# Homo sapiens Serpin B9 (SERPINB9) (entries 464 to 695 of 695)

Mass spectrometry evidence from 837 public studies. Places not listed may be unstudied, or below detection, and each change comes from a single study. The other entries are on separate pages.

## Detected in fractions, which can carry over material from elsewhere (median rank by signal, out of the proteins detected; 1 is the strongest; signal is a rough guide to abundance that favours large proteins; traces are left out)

  induced pluripotent stem cells, culture medium  rank 130 of 1600 (1 study)
  naive pluripotent stem cells, chromatin  rank 250 of 5600 (1 study)
  MIA PaCa-2 cells, soluble fraction  rank 160 of 2000 (1 study)
  MDA-MB-231 cells, cytosol  rank 290 of 4200 (1 study)
  placenta, culture medium  rank 86 of 360 (1 study)
  SW480 cells, culture medium  rank 350 of 5100 (1 study)
  SU-DHL-5 cells, chromatin  rank 290 of 3400 (1 study)
  iPSC-derived cortical neurons, insoluble fraction  rank 310 of 3200 (1 study)
  MDA-MB-231 cells, extracellular vesicles  rank 260 of 2100 (1 study)
  MIA PaCa-2 cells, culture medium  rank 300 of 2600 (2 studies, 270 to 320)
  RKO cells, culture medium  rank 350 of 2200 (1 study)
  A549 cells, late endosomes (Homo sapiens with Influenza A virus)  rank 720 of 7200 (1 study)
  circulating angiogenic cells, culture medium  rank 280 of 1100 (1 study)
  lung, soluble fraction  rank 420 of 2300 (1 study)
  pancreatic cancer cell lines, culture medium  rank 520 of 2900 (2 studies, 310 to 720)
  HCT116 cells, culture medium  rank 470 of 2400 (2 studies, 460 to 470)
  SUIT-2 cells, culture medium  rank 430 of 1900 (1 study)
  brain microvascular endothelial cells, extracellular vesicles  rank 540 of 2200 (2 studies, 250 to 830)
  umbilical vein endothelial cells, mitochondria (Homo sapiens with Acinetobacter baumannii)  rank 600 of 2600 (1 study)
  HCT116 cells, cytoplasm  rank 620 of 2700 (1 study)
  lung cancer cell lines, culture medium  rank 830 of 4100 (1 study)
  pancreatic cancer cell lines, cell surface  rank 780 of 3600 (1 study)
  cancer-associated fibroblasts, culture medium  rank 860 of 4100 (1 study)
  colorectal cancer cell lines, culture medium  rank 870 of 4100 (1 study)
  blood plasma, depleted of abundant proteins  rank 830 of 3500 (2 studies, 570 to 1100)
  NCCIT cells, membranes  rank 820 of 3400 (1 study)
  MDA-MB-231 cells, culture medium  rank 750 of 2700 (3 studies, 360 to 760)
  retina, lysis buffer extract  rank 980 of 4400 (1 study)
  pancreatic ductal adenocarcinoma cells, secretome  rank 830 of 3100 (1 study)
  P493-6 cells, membranes  rank 780 of 2700 (1 study)
  hippocampus, RIPA buffer extract  rank 1100 of 4200 (1 study)
  white matter, extracellular vesicles  rank 1000 of 3500 (1 study)
  nasal epithelial cells, mucus  rank 1100 of 4000 (1 study)
  hippocampus, lysis buffer extract  rank 1200 of 4300 (1 study)
  A549 cells, early endosomes (Homo sapiens with Influenza A virus)  rank 1700 of 7400 (1 study)
  Huh7 cells, cytoplasm  rank 1600 of 5700 (1 study)
  LS1034 cells, culture medium  rank 1700 of 5700 (1 study)
  engineered vascular tissue, soluble extract  rank 2200 of 8100 (1 study)
  engineered vascular tissue, ECM-enriched extract (guanidine)  rank 2300 of 7800 (1 study)

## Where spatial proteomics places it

  cytosol  HEK293 cells, SGBS adipocytes, SGBS preadipocytes, iNeurons, A549 cells

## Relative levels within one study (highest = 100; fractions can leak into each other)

  pancreas cancer cell lines 100, liver cancer cell lines 86, haematopoietic and lymphoid cancer cell lines 49, lung cancer cell lines 41, down to urinary tract cancer cells 16
  HCC1937 cells 100, HCC70 cells 72, LCC2 cells 33, MCF7 cells 32, down to HCC1954 cells 20
  SUM149PT cells 100, CAL-51 cells 69, HCC38 cells 61, HCC1143 cells 25, down to T47D cells 14
  MDA-MB-231 cells 100, HCC1937 cells 23, BT-549 cells 15, MDA-MB-468 cells 15, down to HCC2157 cells 12
  liver sinusoidal endothelial cells 100, Kupffer cells 93, hepatic stellate cells 8
  embryoid bodies 100, induced pluripotent stem cells 50, foreskin fibroblasts 11
  induced pluripotent stem cells 100, RKO cells 34, HT-29 cells 26
  embryoid bodies 100, embryonic stem cells 40, foreskin fibroblasts 29
  embryoid bodies 100, embryonic stem cells 33, foreskin fibroblasts 19
  SET-2 cells 100, UT-7 cells 38, OCI-AML3 cells 23, ME-1 cells 23, down to Mono-Mac-6 cells 1
  A375 cells 100, SK-MEL-1 cells 89, RPMI-7951 cells 52, SH-4 cells 11, down to G-361 cells 2
  COG-LL-394h cells 100, MN-60 cells 82, CCRF-SB cells 81, COG-LL-356h cells 73, down to Jurkat cells 1
  embryonic stem cells 100, 2102Ep cells 1, foreskin fibroblasts 1
  HCT116 cells 100, HEK293T cells 14, RPE1 cells 7, U2OS cells 5
  SNU-387 cells 100, PH5CH hepatocytes 36, Hep3B cells 34, PLC/PRF/5 cells 34, down to SNU-182 cells 1
  K562 cells 100, NCI-H1975 cells 33, MCF7 cells 5
  MIA PaCa-2 cells 100, SW1990 cells 76, Panc 10.05 cells 17, AsPC-1 cells 15, down to PANC-1 cells 3
  SNU-387 cells 100, PH5CH cells 36, Hep3B cells 34, PLC/PRF/5 cells 34, down to SNU-182 cells 1
  SK-OV-3 cells 100, A2780 cells 34, JHOC-5 cells 30, CaOV3 cells 25, down to OVSAHO cells 17
  gastric tumor tissue immune cells 100, gastric tumor stroma 24, gastric tumor tissue 14
  fractions of neural stem cells: cytosol 100, whole 96, nucleus 35
  K562 cells 100, MOLM-16 cells 68, NOMO-1 cells 33
  MDA-MB-231 cells 100, MCF10A cells 2, BT-549 cells 2
  fractions of MDA-MB-231 cells: motile vesicles 100, blebbisomes 78, large extracellular vesicles 78, small extracellular vesicles 36

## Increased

  influenza A virus infection (18 h) vs mock [human A549 cells]: 1.9-fold (n=3)
  quiescent (G0) vs cycling (G1) [human acute myeloid leukemia cells sorted by cell-cycle state]: 1.5-fold (n=3)
  TGS1 knockdown vs control shRNA [human acute myeloid leukaemia cells]: 3.8-fold (n=3)
  Crohn's disease affected area vs control [ascending colon biopsies from pediatric patients]: 2.3-fold (n=32)
  ulcerative colitis affected area vs control [ascending colon biopsies from pediatric patients]: 2.1-fold (n=30)
  osteogenic induction for 14 days vs growth medium (day 0), mock control cells [human ASC/TERT1 adipose-derived mesenchymal stem cells carrying an empty vector]: 2.8-fold (n=3)
  interferon gamma vs untreated [cultured human brain endothelial cells]: 1.6-fold (n=3)
  SARS-CoV-2 infection vs mock, both vehicle-treated [primary normal human bronchial epithelial cells (NHBE) grown in culture]: 1.8-fold (n=6)
  SARS-CoV-2 infection (24 h) vs mock [human Calu-3 cells]: 2.9-fold (n=3)
  AML1-ETO-positive vs AML1-ETO-negative AML [CD34+ bone marrow cells from adults with acute myeloid leukemia]: 15-fold (n=4)
  TWS119 (7 µmol/L) vs DMSO [chronically stimulated human primary CD8+ T cells expanded in culture]: 2.2-fold (n=3)
  inflamed Crohn's disease vs non-IBD control [colon mucosa from surgical resections of humans]: 2-fold (n=8)
  colorectal adenocarcinoma vs matched benign colonic mucosa [colorectal adenocarcinoma tissue of colorectal cancer patients vs colonic mucosa of colorectal cancer patients]: 2.1-fold (n=15)
  FBL knockdown vs scrambled control, 48 h [cultured human cells]: 1.4-fold (n=3)
  FBL knockdown vs scrambled control, 96 h [cultured human cells]: 1.4-fold (n=3)
  conversion into adipocyte-like cells vs non-converted fibroblasts [normal human dermal fibroblasts cultured in vitro]: 5.7-fold (n=6)
  embryoid bodies vs iPSCs [embryoid bodies differentiated from human hi12 iPSCs vs human hi12 induced pluripotent stem cells]: 2-fold (n=3)
  embryoid body differentiation vs undifferentiated stem cells [embryoid bodies differentiated from human H9 embryonic stem cells vs human H9 embryonic stem cells]: 2.5-fold (n=3)
  embryoid body differentiation vs undifferentiated stem cells [embryoid bodies differentiated from human HS980 embryonic stem cells vs human HS980 embryonic stem cells]: 3-fold (n=3)
  neoplastic parenchyma vs histologically healthy acinar parenchyma [microdissected parenchymal regions of pancreas from pancreatic ductal adenocarcinoma patients]: 1.6-fold (n=9)
  HSV-1 infection 36 h vs 0 h [human gingival fibroblasts cultured in vitro]: 2.2-fold (n=3)
  HSV-1 infection 48 h vs 0 h [human gingival fibroblasts cultured in vitro]: 2.3-fold (n=3)
  HSV-1 infection 72 h vs 0 h [human gingival fibroblasts cultured in vitro]: 2.5-fold (n=3)
  hypoxia (1% O2, 1 week) vs normoxia (21% O2) [human HEK293 wild-type cells]: 2.4-fold (n=3)
  day 12 of hepatogenic differentiation vs day 0 undifferentiated [human induced pluripotent stem cells undergoing hepatogenic differentiation]: 3.3-fold (n=4)
  day 12 of HC3X differentiation vs day 0 undifferentiated [human induced pluripotent stem cells undergoing hepatogenic differentiation]: 2.4-fold (n=4)
  PHD2 and GSTP1 double knockout vs control [human HT29 colorectal cancer cells]: 1.5-fold (n=3)
  Zika virus infection vs mock, in empty-vector control cells [human Huh7.5 hepatoma cells transduced with lentivirus]: 2-fold (n=4)
  induced hepatocytes vs iPSCs, both control [induced hepatocytes differentiated from human iPSCs in culture vs human induced pluripotent stem cells]: 1.6-fold (n=5)
  Ngn2-induced neurons (18 days) vs hiPSCs [human hiPSC-derived Ngn2-induced neurons vs human hiPSCs]: 7.2-fold (n=2)
  9 days of differentiation vs undifferentiated iPSCs [human iPSC-derived NGN2-induced glial-free excitatory neurons (igNeurons) differentiated from iPSCs]: 11-fold (n=3)
  day 40 neurons vs undifferentiated iPSCs [human iPSC-derived NGN2-induced glial-free excitatory neurons (igNeurons) differentiated from iPSCs]: 14-fold (n=3)
  day 7 of neuronal induction vs undifferentiated iPSCs [human iPSC-derived cells carrying doxycycline-inducible NGN2, cultured feeder-free]: 1.8-fold (n=3)
  day 14 of neuronal induction vs undifferentiated iPSCs [human iPSC-derived cells carrying doxycycline-inducible NGN2, cultured feeder-free]: 2.8-fold (n=3)
  iPSC 201B7 vs parental dermal fibroblasts [human induced pluripotent stem cells 201B7 vs human dermal fibroblasts HDF1388 in culture]: 8.8-fold (n=3)
  aneurysm tissue without thrombus vs control aorta [infrarenal abdominal aorta tissue from human adults]: 2.6-fold (n=5)
  Crohn's disease vs healthy control [intestinal biopsies (ileum or colon) from newly diagnosed, treatment-naive patients and healthy controls]: 2.8-fold (n=67)
  IFNγ plus LPS (48 h) vs untreated [macrophages differentiated from human induced pluripotent stem cells]: 3.2-fold (n=3)
  IFNγ plus LPS vs IL-4 (48 h) [macrophages differentiated from human induced pluripotent stem cells]: 2.2-fold (n=3)
  LPS (100 ng/ml, 24 h) vs untreated [human iPSC-derived microglia from healthy control lines]: 3.3-fold (n=2, technical repeats)
  day 7 of neuronal differentiation vs undifferentiated iPSCs [human KOLF2.1J iPSCs differentiated into neurons in culture]: 2.6-fold (n=5)
  day 10 of neuronal differentiation vs undifferentiated iPSCs [human KOLF2.1J iPSCs differentiated into neurons in culture]: 7.1-fold (n=5)
  day 14 of neuronal differentiation vs undifferentiated iPSCs [human KOLF2.1J iPSCs differentiated into neurons in culture]: 11-fold (n=5)
  day 21 of neuronal differentiation vs undifferentiated iPSCs [human KOLF2.1J iPSCs differentiated into neurons in culture]: 13-fold (n=5)
  day 28 of neuronal differentiation vs undifferentiated iPSCs [human KOLF2.1J iPSCs differentiated into neurons in culture]: 14-fold (n=5)
  day 4 of differentiation vs day 0 iPSCs [human Ff-I01 iPSCs differentiated into hepatocyte-like cells in 2D culture]: 55-fold (n=2)
  day 7 of differentiation vs day 0 iPSCs [human Ff-I01 iPSCs differentiated into hepatocyte-like cells in 2D culture]: 16-fold (n=3)
  day 9 of differentiation vs day 0 iPSCs [human Ff-I01 iPSCs differentiated into hepatocyte-like cells in 2D culture]: 9.5-fold (n=3)
  day 11 of differentiation vs day 0 iPSCs [human Ff-I01 iPSCs differentiated into hepatocyte-like cells in 2D culture]: 5.1-fold (n=3)
  day 13 of differentiation vs day 0 iPSCs [human Ff-I01 iPSCs differentiated into hepatocyte-like cells in 2D culture]: 3.1-fold (n=3)
  PMA vs untreated, in SNORD127-inactivated cells [human K562 cells with SNORD127 gene inactivated]: 3.1-fold (n=3)
  PMA vs untreated, in SNORD98-inactivated cells [human K562 cells with SNORD98 gene inactivated]: 3.2-fold (n=4)
  PMA vs untreated, in SNORD91A-inactivated cells [human K562 cells with SNORD91A gene inactivated]: 2.6-fold (n=4)
  ATP6V1E1 knockdown vs non-targeting control [lysosomes isolated by Lyso-IP from human K562 CRISPRi cells (total lysosomal extract)]: 1.7-fold (n=3)
  imatinib-resistant ImR vs parental K562, both drug-free [human K562 chronic myeloid leukemia cells and their imatinib-resistant derivative ImR]: 1.5-fold (n=4)
  polyomavirus BK nephropathy vs stable graft function control [formalin-fixed paraffin-embedded kidney transplant biopsies from patients]: quantified only in BK nephropathy (n=5, technical repeats)
  lymphocyte-rich hepatocellular carcinoma vs adjacent normal tissue [formalin-fixed paraffin-embedded liver tissue from patients with hepatocellular carcinoma]: 2.4-fold (n=13)
  severe alcohol-related hepatitis vs healthy liver [RIPA-soluble protein fraction of human liver tissue]: 3.7-fold (n=11)
  alcohol-related cirrhosis vs healthy liver [RIPA-soluble protein fraction of human liver tissue]: 2.6-fold (n=11)
  autoimmune hepatitis vs metabolic dysfunction-associated steatotic liver disease [liver tissue of adults]: 1.5-fold (n=15)
  day 15 of differentiation vs day 0, wild type [human LUHMES cells differentiated towards neurons in culture]: quantified only in WT day 15 (n=3)
  co-culture with neural progenitor cells vs spheroids alone [human MCF-7 breast cancer cells FACS-sorted from 3D spheroids]: 1.4-fold (n=4)
  CD44 siRNA knockdown vs control [human MDA-MB-231 breast cancer cells]: 1.3-fold (n=3)
  palbociclib (7 days) vs DMSO, in serum-containing medium [human MDA-MB-231 breast cancer cells]: 1.4-fold (n=2)
  palbociclib (7 days) vs DMSO, serum-free medium for the last 24 h [human MDA-MB-231 breast cancer cells]: 1.3-fold (n=3)
  Melbourne Medium vs conventional DMEM, both in 2D culture [human MDA-MB-231 breast cancer cells]: 1.8-fold (n=4)
  MDA-MB-231 triple-negative breast cancer cells vs non-tumorigenic MCF-10A cells [human MDA-MB-231 breast cancer cells vs human MCF-10A breast epithelial cells]: 35-fold (n=9)
  doxycycline-induced EWSR1-FLI1 knockdown vs untreated [human MHH-ES-1 Ewing sarcoma cells with doxycycline-inducible EWSR1-FLI1 shRNA]: 2.3-fold (n=3)
  M1 polarization (LPS + IFN-gamma) vs M2 polarization (IL-4 + IL-13) [in vitro polarized macrophages derived from blood monocytes of healthy donors]: 2.6-fold (n=3)
  IGF1 supplementation vs none, day 3 of differentiation [primary human myotubes differentiated in culture from skeletal muscle myoblasts in serum-free medium]: 1.6-fold (n=4)
  sickle cell disease vs healthy [purified blood neutrophils from humans]: 8.2-fold (n=4)
  EZH2 inhibitor vs DMSO [human OCI-Ly18 diffuse large B cell lymphoma cells]: 1.6-fold (n=4)
  DOT1L inhibitor plus EZH2 inhibitor vs DMSO [human OCI-Ly18 diffuse large B cell lymphoma cells]: 2.1-fold (n=4)
  radioresistant OE33R vs parental radiosensitive OE33P [human OE33 oesophageal adenocarcinoma cells]: quantified only in radioresistant (n=4)
  RMC-7977 (168 h) vs DMSO [human PANC-1 pancreatic cancer cells]: 2.4-fold (n=3)
  pancreatoblastoma vs normal [formalin-fixed paraffin-embedded pancreas tissue from people]: 3.7-fold (n=9)
  pancreatic ductal adenocarcinoma vs normal [formalin-fixed paraffin-embedded pancreas tissue from people]: 5.2-fold (n=9)
  5 uM brequinar (7 days) vs DMSO [human PaTu-8902 pancreatic cancer cells]: 1.8-fold (n=3)
  day 3 vs day 0 of neuronal induction, 2D culture [human ReNcell neural stem cells differentiated into neurons]: 1.4-fold (n=2)
  day 8 vs day 0 of neuronal induction, 2D culture [human ReNcell neural stem cells differentiated into neurons]: 1.4-fold (n=2)
  8 weeks of resistance training vs before training, type II fibers [pooled type II muscle fibers from skeletal muscle of women]: 1.8-fold (n=12)
  3D culture vs 2D culture [human SK-HEP-1 hepatocellular carcinoma cells]: 1.8-fold (n=4)
  acidic pH 6.4 vs pH 7.4, both in hypoxia [human SW1222 colorectal cancer cells]: 1.9-fold (n=3)
  early-onset Alzheimer's disease vs age-matched cognitively unimpaired younger controls [post-mortem middle temporal lobe grey matter from human donors]: 1.8-fold (n=11)
  40 nM bis-HTE-dd-cGAMP for 18 h vs untreated [human THP-1 monocytic cells]: 1.9-fold (n=4)
  bladder outlet obstruction before TURP vs controls without obstruction [bladder dome biopsies (urothelium-covered muscle) from adult humans]: 10-fold (n=4)
  100 mM ethanol for 48 h vs untreated [human VL-17A cells (HepG2 derivative overexpressing alcohol dehydrogenase and CYP2E1)]: 1.9-fold (n=5)

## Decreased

  PRDX6 knockdown vs control siRNA [human A549 lung carcinoma cells]: 1.9-fold (n=3)
  PRDX6 knockdown vs control siRNA, both with 4 Gy ionizing radiation [human A549 lung carcinoma cells]: 1.9-fold (n=3)
  adrenocortical tumour vs normal adrenal tissue [adrenal gland tissue from children]: 1.9-fold (n=32)
  about 26 weeks vs about 20 weeks of gestation [albumin-depleted amniotic fluid from pregnant women]: 1.4-fold (n=7)
  about 31-33 weeks vs about 20 weeks of gestation [albumin-depleted amniotic fluid from pregnant women]: 1.5-fold (n=7)
  term vs second trimester gestation [extracellular vesicles isolated from human amniotic fluid]: 3.5-fold (n=6)
  EBV infection (4 days) vs uninfected [primary B cells isolated from human peripheral blood and cultured]: 1.6-fold (n=3)
  EBV infection (7 days) vs uninfected [primary B cells isolated from human peripheral blood and cultured]: 1.7-fold (n=3)
  EBV infection (14 days) vs uninfected [primary B cells isolated from human peripheral blood and cultured]: 1.7-fold (n=3)
  EBV infection (28 days) vs uninfected [primary B cells isolated from human peripheral blood and cultured]: 1.5-fold (n=3)
  SARS-CoV-2 infection (24 h) vs mock [human Caco-2 cells]: 1.5-fold (n=3)
  STBD1 siRNA knockdown vs control siRNA [human clear cell renal cell carcinoma (ccRCC) cell line cells]: 1.6-fold (n=3)
  day 25 vs day 0 of differentiation [human cerebral organoids derived from stem cells]: 3-fold (n=4)
  day 43 vs day 0 of differentiation [human cerebral organoids derived from stem cells]: 3.9-fold (n=4)
  day 70 vs day 0 of differentiation [human cerebral organoids derived from stem cells]: 4-fold (n=4)
  day 120 vs day 0 of differentiation [human cerebral organoids derived from stem cells]: 4.1-fold (n=4)
  cortical organoids (IDMA medium) vs undifferentiated iPSCs [10-week cortical organoids differentiated from human induced pluripotent stem cells vs human induced pluripotent stem cells (UCLiOO017-A-1 line)]: 5-fold (n=3)
  cortical organoids (BrainPhys medium) vs undifferentiated iPSCs [10-week cortical organoids differentiated from human induced pluripotent stem cells vs human induced pluripotent stem cells (UCLiOO017-A-1 line)]: 3.6-fold (n=3)
  Barrett's esophagus vs normal esophagus [esophageal biopsies from humans]: 5.9-fold (n=5)
  NUP58 hypomorphic mutant clones vs empty vector control, both early passage [human HAP1 cells]: 1.4-fold (n=3)
  MG132 (from 2 h after infection) vs no MG132, in vaccinia virus infection at 12 h [human HFFF-TERT fibroblasts]: 1.4-fold (n=3)
  day 6 vs day 0 of neuronal differentiation [H9 human embryonic stem cells differentiating into induced neurons by NGN2 induction]: 1.8-fold (n=2)
  day 8 vs day 0 of neuronal differentiation [H9 human embryonic stem cells differentiating into induced neurons by NGN2 induction]: 1.6-fold (n=2)
  day 10 vs day 0 of neuronal differentiation [H9 human embryonic stem cells differentiating into induced neurons by NGN2 induction]: 1.7-fold (n=2)
  day 12 vs day 0 of neuronal differentiation [H9 human embryonic stem cells differentiating into induced neurons by NGN2 induction]: 1.8-fold (n=2)
  day 60 vs day 5 of maturation, wild type [human iPSC-derived cardiomyocytes]: 4.2-fold (n=3)
  day 60 vs day 5 of maturation, cTnC D65A mutant [human iPSC-derived cardiomyocytes]: 2.3-fold (n=3)
  day 17 of differentiation vs day 0 [human induced pluripotent stem cells differentiated into keratinocytes in culture]: 1.7-fold (n=5)
  passage 0 vs day 17 of differentiation [human induced pluripotent stem cells differentiated into keratinocytes in culture]: 13-fold (n=5)
  day 3 of neuronal differentiation vs undifferentiated iPSCs [human KOLF2.1J iPSCs differentiated into neurons in culture]: 1.8-fold (n=5)
  day 3 vs day 0 of doxycycline-induced NGN3 differentiation [human NGN3-inducible iPSC-derived neurons (NGN3m line) differentiated in culture]: 1.9-fold (n=3)
  day 5 vs day 0 of doxycycline-induced NGN3 differentiation [human NGN3-inducible iPSC-derived neurons (NGN3m line) differentiated in culture]: 2.9-fold (n=3)
  LIN28A shRNA knockdown vs scrambled shRNA [human imatinib-resistant ImR K562 cells transduced with shRNA]: 1.6-fold (n=3)
  day 34 vs day 22 of differentiation [kidney organoids differentiated from human induced pluripotent stem cells]: 1.7-fold (n=3)
  M2a vs M1 polarization, both in 2D culture [human macrophages cultured on type I collagen]: 2.5-fold (n=2)
  M2a vs M1 polarization, both in 3D collagen gel [human macrophages cultured on type I collagen]: 3-fold (n=2)
  radioresistant vs parental (radiosensitive) [human MDA-MB-231 triple-negative breast cancer cells]: 5.3-fold (n=3)
  5 uM brequinar (24 h) vs DMSO [human PaTu-8988T pancreatic cancer cells]: 1.4-fold (n=3)
  day 8 vs day 0 of neuronal induction, 3D culture [human ReNcell neural stem cells differentiated into neurons]: 1.7-fold (n=2)
  day 18 vs day 0 of neuronal induction, 3D culture [human ReNcell neural stem cells differentiated into neurons]: 2.8-fold (n=2)
  48 h after enzymatic dissociation vs undissociated monolayer [human induced pluripotent stem cell-derived retinal pigment epithelium monolayers]: 1.6-fold (n=3)
  vemurafenib-resistant vs vemurafenib-sensitive parental cells [human RKO colon carcinoma cells]: 2-fold (n=7)
  rosiglitazone vs DMSO (8 days) [in vitro differentiated human SGBS adipocytes]: 1.7-fold (n=3)
  PRDX6 knockout vs wild type [human SNU475 hepatocarcinoma cells]: 2.4-fold (n=4)
  1 day vs 0 min of differentiation [human pluripotent stem cells differentiating into cerebral organoids]: 1.7-fold (n=4)
  4 days vs 0 min of differentiation [human pluripotent stem cells differentiating into cerebral organoids]: 3.4-fold (n=4)
  8 days vs 0 min of differentiation [human pluripotent stem cells differentiating into cerebral organoids]: 3.8-fold (n=4)
  GPX1 shRNA knockdown vs non-targeting control shRNA [human T-5H-FC#1 myxoid liposarcoma model cells transduced with lentiviral shRNA, grown as adherent monolayer cultures]: 2-fold (n=3)
  Sertoli cell only syndrome vs obstructive azoospermia with normal spermatogenesis [formalin-fixed paraffin-embedded testis biopsies from men with azoospermia]: 1.7-fold (n=9)
  2% DMSO vs N2B27 medium without DMSO [human naive pluripotent stem cells differentiated in 2D culture toward trophectoderm]: 1.8-fold

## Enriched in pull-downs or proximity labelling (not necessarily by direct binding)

  MFN2 pull-down vs IgG control pull-down, in wild-type cells [anti-MFN2 immunoprecipitations from human MShef11 embryonic stem cells vs anti-IgG control immunoprecipitations from human MShef11 embryonic stem cells]: 4-fold (n=3)

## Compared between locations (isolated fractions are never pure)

  late vs early endosomes, infected without amphotericin B [Homo sapiens A549 cells]: 3.1-fold higher (n=3)
  density fraction 8 vs fraction 1 [extracellular vesicles isolated by density gradient from postmortem brain tissue of individuals with Alzheimer's disease]: 2.8-fold lower (n=5)
  immune-enriched vs tumor-enriched cellular neighborhood [archival FFPE triple-negative breast cancer tissue, laser-microdissected cellular neighborhoods]: 6.2-fold higher (n=4)
  nucleus vs cytosol, resting cells [Homo sapiens CD4+ T cells]: 4.8-fold lower (n=3)
  membrane/organelle fraction vs cytosol, resting cells [Homo sapiens CD4+ T cells]: 3.6-fold lower (n=3)
  CD8+ T cells vs B cells [Homo sapiens]: 1.8-fold higher (n=4)
  isolated cerebral vessels vs bulk cortical tissue [cortical brain tissue of healthy adult humans]: 2.5-fold higher (n=4)
  embryonic stem cells vs foreskin fibroblasts [Homo sapiens]: 720-fold higher (n=3)
  epithelium overlying fibroblastic foci vs IPF alveoli [laser-capture microdissected formalin-fixed lung tissue from humans]: 6.6-fold lower (n=11)
  fibroblasts vs embryonic stem cells [Homo sapiens]: 10-fold lower (n=3)
  fibroblasts vs iPSCs [Homo sapiens]: 4.4-fold lower (n=3)
  foreskin fibroblasts vs H9 embryonic stem cells [Homo sapiens]: 1.4-fold lower (n=3)
  foreskin fibroblasts vs HS980 embryonic stem cells [Homo sapiens]: 1.8-fold lower (n=3)
  immortalized HCMEC/D3 cells vs primary HBMVEC [Homo sapiens]: 4.6-fold lower (n=3)
  HepG2 cells vs PH5CH hepatocytes [Homo sapiens]: 2.2-fold lower (n=3)
  HT-29 cells vs iPSCs [Homo sapiens]: 3.7-fold lower (n=3)
  hiPS cells vs HEK293 cells, both carrying inducible KRAB-dCas9 [Homo sapiens]: 270-fold higher (n=3)
  neurites vs somata, wild-type ZNF804A [Homo sapiens iPSC-derived cortical neurons]: 1.6-fold higher (n=5)
  MoVes vs small EVs [extracellular vesicles from human MDA-MB-231 breast cancer cells]: 2.9-fold higher (n=3)
  monocytes vs CD8+ T cells [Homo sapiens]: 11-fold lower (n=4)
  nucleus vs whole cell input [human neural stem cells]: 2.7-fold lower (n=4)
  nucleus vs cytosol [human neural stem cells]: 2.9-fold lower (n=4)
  RKO cells vs iPSCs [Homo sapiens]: 2.9-fold lower (n=3)
  extruded nanovesicles vs whole cell lysate [Homo sapiens trophectoderm stem cells]: 5.7-fold lower (n=5)

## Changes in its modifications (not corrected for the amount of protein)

  K170 acetylation (P50453): MS-275 (3 µM, 24 h) vs untreated [human HAP1 cells]: 1.7-fold higher (n=3)
  K313 acetylation (P50453): MS-275 (3 µM, 24 h) vs untreated [human HAP1 cells]: 1.6-fold higher (n=3)
  K313 acetylation (P50453): HDAC2 knockout with catalytically inactive HDAC2 vs wild type [human HAP1 cells]: 2-fold lower (n=3)
  K313 ubiquitination (GlyGly on lysine) (P50453): CSK inhibitor (5 min) vs DMSO [human TMD8 B-cell lymphoma cells]: 2.5-fold higher (n=2)
  K96 acetylation (P50453): MS-275 (3 µM, 24 h) vs untreated [human HAP1 cells]: 2-fold higher (n=3)
  K96 acetylation (P50453): HDAC2 knockout with catalytically inactive HDAC2 vs wild type [human HAP1 cells]: 9.7-fold lower (n=3)